== ACC1, Acetyl-CoA carboxylase in Saccharomyces cerevisiae ==

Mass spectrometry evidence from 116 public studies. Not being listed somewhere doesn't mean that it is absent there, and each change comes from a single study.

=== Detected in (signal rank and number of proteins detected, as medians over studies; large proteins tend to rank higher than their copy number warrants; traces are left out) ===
meiotic cells  #53 of 2600 (1 study)
cultured cells  #94 of 2800 (94 studies, middle half 32 to 180)
colonies  #89 of 2500 (1 study)
yeast bread (Triticum aestivum with Saccharomyces cerevisiae)  #870 of 1400 (1 study)

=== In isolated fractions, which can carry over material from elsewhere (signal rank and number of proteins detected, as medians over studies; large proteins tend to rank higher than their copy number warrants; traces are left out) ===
cultured cells, crude membranes  #8 of 3500 (1 study)
cultured cells, carbonate-washed membranes  #13 of 2900 (1 study)
cultured cells, chromatin  #26 of 4300 (2 studies, 18 to 35)
cultured cells, pellet fraction (high molecular weight complexes)  #12 of 830 (1 study)
cultured cells, ER membranes, Rtn1 immunoisolation  #35 of 2300 (1 study)
cultured cells, ER membranes, Elo3 immunoisolation  #35 of 2100 (1 study)
cultured cells, ribosomes  #41 of 1900 (1 study)
cultured cells, vacuoles  #46 of 1600 (4 studies, 25 to 290)
cultured cells, insoluble fraction  #71 of 3000 (2 studies, 46 to 96)
cultured cells, 12,000 g pellet  #140 of 3600 (1 study)
cultured cells, 78,000 g pellet  #120 of 2800 (1 study)
cultured cells, 24,000 g pellet  #140 of 3400 (1 study)
cultured cells, monosome fraction F1  #79 of 1000 (1 study)
cultured cells, 6,000 g pellet  #160 of 4000 (1 study)
cultured cells, vacuolar membrane  #140 of 2600 (1 study)
cultured cells, polysome fraction F2 (disomes)  #85 of 920 (1 study)
cultured cells, cytosol  #150 of 2600 (1 study)
cultured cells, polysome fraction F4  #88 of 810 (1 study)
cultured cells, polysome fraction F3  #91 of 840 (1 study)
cultured cells, heavy polysome fraction F5  #83 of 680 (1 study)
cultured cells, soluble fraction  #150 of 2200 (4 studies, 10 to 250)
cultured cells, 1,000 g pellet  #200 of 3900 (1 study)
cultured cells, size-exclusion fraction 6 (high molecular weight)  #85 of 580 (1 study)
cultured cells, size-exclusion fraction 5 (high molecular weight)  #95 of 610 (1 study)
cultured cells, 3,000 g pellet  #250 of 3900 (1 study)
cultured cells, nucleus  #260 of 3400 (2 studies, 18 to 510)
cultured cells, mitochondria  #410 of 3500 (2 studies, 13 to 810)

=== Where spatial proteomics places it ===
cytosol  yeast cells

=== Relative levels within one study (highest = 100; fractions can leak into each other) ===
fractions of cultured cells: whole 100, crude membranes 80, carbonate-washed membranes 68, ER membranes, Rtn1 immunoisolation 57
fractions of cultured cells: 100 kDa filter retentate 100, 30 kDa filter retentate 6, 50 kDa filter retentate 6
fractions of cultured cells: 78,000 g pellet 100, cytosol 77, 24,000 g pellet 67, 12,000 g pellet 56, down to 3,000 g pellet 44

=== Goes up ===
37 °C for 30 min then recovery at 25 °C vs 25 °C — soluble fraction of Saccharomyces cerevisiae cultures — 2.2-fold (n=3)
replicatively aged vs young cells, both under caloric restriction — whole-cell extracts of Saccharomyces cerevisiae cells sorted by replicative age — 3.6-fold (n=3)
Zeocin vs untreated, in wild-type cells — chromatin fraction of alpha-factor G1-arrested Saccharomyces cerevisiae cells — 1.3-fold (n=3)
ethanol vs glucose as carbon source, wild type — Saccharomyces cerevisiae cells — 1.6-fold (n=4)

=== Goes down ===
46 °C for 30 min vs 25 °C — soluble fraction of Saccharomyces cerevisiae cultures — 27-fold (n=3)
NatB catalytic subunit (naa20) knockout vs wild type, both in synthetic complete medium at 30 °C — BY4741 yeast cells — 2.2-fold (n=4)
prior heat shock vs no heat shock, 1 h glucose starvation — haploid Saccharomyces cerevisiae cells grown in SCD medium — 1.7-fold (n=4)

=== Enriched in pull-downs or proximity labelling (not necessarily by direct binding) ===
Stm1 pull-down vs GFP control pull-down — anti-c-Myc pull-downs from Saccharomyces cerevisiae cells treated with cycloheximide — 6.7-fold (n=3)
Stm1 deltaIDR pull-down vs GFP control pull-down — anti-c-Myc pull-downs from Saccharomyces cerevisiae cells treated with cycloheximide — 6.6-fold (n=3)

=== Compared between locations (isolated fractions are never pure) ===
pellet vs supernatant fraction, unstressed — high-speed sedimentation fractions of cross-linked lysate of Saccharomyces cerevisiae cells expressing Myc-tagged Tpk3 — 1.8-fold lower (n=3)

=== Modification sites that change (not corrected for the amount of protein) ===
S1059 phosphorylation (Q00955): nitrogen starvation vs exponential growth, wild type — Saccharomyces cerevisiae wild-type cells grown in synthetic dextrose complete medium — 1.7-fold lower (n=6)
S1060 phosphorylation (Q00955): nitrogen starvation vs exponential growth, wild type — Saccharomyces cerevisiae wild-type cells grown in synthetic dextrose complete medium — 1.6-fold lower (n=6)
S1148 phosphorylation (Q00955): starvation vs exponential growth — Saccharomyces cerevisiae BY4741 cells — 6.4-fold higher (n=2)
S1157 phosphorylation (Q00955): starvation vs exponential growth — Saccharomyces cerevisiae BY4741 cells — 1.8-fold higher (n=2)
S2 phosphorylation (Q00955): nitrogen starvation vs exponential growth, wild type — Saccharomyces cerevisiae wild-type cells grown in synthetic dextrose complete medium — 1.8-fold higher (n=6)
S2062 phosphorylation (Q00955): rapamycin for 1 h vs untreated, in npr1 deletion cells — Saccharomyces cerevisiae cells grown in synthetic dextrose complete medium — 1.6-fold lower (n=3)
S2221 phosphorylation (Q00955): starvation vs exponential growth — Saccharomyces cerevisiae BY4741 cells — 2-fold higher (n=2)
S234 phosphorylation (Q00955): starvation vs exponential growth — Saccharomyces cerevisiae BY4741 cells — 2-fold higher (n=2)
S461 phosphorylation (Q00955): 8 days of starvation vs exponential growth, both untreated — Saccharomyces cerevisiae cells grown in SD medium — quantified only in day 8 untreated (n=3)
S5 phosphorylation (Q00955): rapamycin for 1 h vs untreated, in npr1 deletion cells — Saccharomyces cerevisiae cells grown in synthetic dextrose complete medium — 1.6-fold lower (n=3)
S5 phosphorylation (Q00955): nitrogen starvation vs exponential growth, wild type — Saccharomyces cerevisiae wild-type cells grown in synthetic dextrose complete medium — 2.4-fold lower (n=6)